# Akkermansia muciniphila Amuc_0025 (Tetratricopeptide TPR_2 repeat protein) [B2UL83]

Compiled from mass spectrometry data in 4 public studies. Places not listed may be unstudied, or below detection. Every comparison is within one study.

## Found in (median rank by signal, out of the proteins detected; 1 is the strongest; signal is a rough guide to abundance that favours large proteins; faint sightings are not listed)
  cultured cells; #200 of 1100 (2 studies, 93 to 300)
  feces (Mus musculus with Bacteroides caecimuris with Akkermansia muciniphila); #2300 of 3900 (1 study)

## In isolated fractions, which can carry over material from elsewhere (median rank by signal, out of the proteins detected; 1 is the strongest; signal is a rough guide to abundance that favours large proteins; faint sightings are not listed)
  cultured cells, extracellular vesicles; #360 of 1200 (1 study)

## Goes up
  added Akkermansia muciniphila vs Bacteroides caecimuris alone, in control mice [feces of gnotobiotic mice colonized with Bacteroides caecimuris]: quantified only in wild type, +Akkermansia (n=6)
  added Akkermansia muciniphila vs Bacteroides caecimuris alone, in Hsp60-deleted mice [feces of gnotobiotic mice colonized with Bacteroides caecimuris]: quantified only in Hsp60 deletion, +Akkermansia (n=6)